At3g51890 (Clathrin light chain 3), Arabidopsis thaliana [F4J5M9]

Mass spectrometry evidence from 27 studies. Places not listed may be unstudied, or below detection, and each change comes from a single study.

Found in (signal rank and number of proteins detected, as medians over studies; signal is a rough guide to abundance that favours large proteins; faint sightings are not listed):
- seed	rank 510 of 4400 (2 studies, 340 to 680)
- dry seed	rank 930 of 2800 (1 study)
- leaf	rank 1100 of 3000 (3 studies, 870 to 2500)
- leaf epidermis (Arabidopsis thaliana with Fusarium graminearum)	rank 1900 of 3600 (1 study)
- whole plant	rank 2600 of 5600 (4 studies, 2000 to 4400)
- root	rank 3200 of 7100 (4 studies, 1200 to 4000)
- leaf epidermis	rank 2400 of 3700 (1 study)
- shoot	rank 3300 of 6100 (2 studies, 3100 to 3500)
- seedling	rank 3300 of 5800 (7 studies, 2100 to 3500)

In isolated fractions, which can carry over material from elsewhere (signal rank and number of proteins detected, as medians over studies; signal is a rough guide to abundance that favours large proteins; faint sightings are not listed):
- cultured cells, clathrin-coated vesicles	rank 19 of 3400 (1 study)
- seed, polysomes	rank 400 of 5300 (1 study)
- seed, monosomes	rank 660 of 6300 (1 study)

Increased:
- combined high light and chilling stress (72 h) vs control conditions, in Col-0, in rosette leaves of Arabidopsis thaliana Col-0 plants: 2x (n=3)
- ciaf1-1 mutant vs wild type Col-0, in leaves of mature rosette of Arabidopsis thaliana: 1.4x (n=2)
- amiNAA10 knockdown vs wild type, in leaves of Arabidopsis thaliana: 2.3x (n=3)
- Cvi-0 vs Col-0, imbibed seeds, monosomal fraction, in seeds of Arabidopsis thaliana accession Cvi-0 vs seeds of Arabidopsis thaliana accession Col-0: 1.9x (n=3)
- snap33-1 mutant vs wild type, in 12-day-old Arabidopsis thaliana seedlings: 3.8x (n=3)
- carbon starvation vs control with carbon, in Arabidopsis thaliana Col-0 plants: 1.7x (n=4)
- nitrogen starvation vs control with nitrogen, in Arabidopsis thaliana Col-0 plants: 2.3x (n=4)
- carbon starvation vs control with carbon, in atg5 knockout, in Arabidopsis thaliana plants: 3x (n=4)
- nitrogen starvation vs control with nitrogen, in atg5 knockout, in Arabidopsis thaliana plants: 2.1x (n=4); this study has 4 more such comparisons

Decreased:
- 72 h white light vs 0 h (etiolated), in whole seedlings of Arabidopsis thaliana Col-0 grown 3 days in the dark: 1.8x (n=3)
- 96 h white light vs 0 h (etiolated), in whole seedlings of Arabidopsis thaliana Col-0 grown 3 days in the dark: 1.9x (n=3)

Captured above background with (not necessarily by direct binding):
- TML-GFP pull-down vs Col-0 control pull-down, in anti-GFP pull-downs from 5-day-old Arabidopsis thaliana seedlings: quantified only in TML-GFP bait (n=3)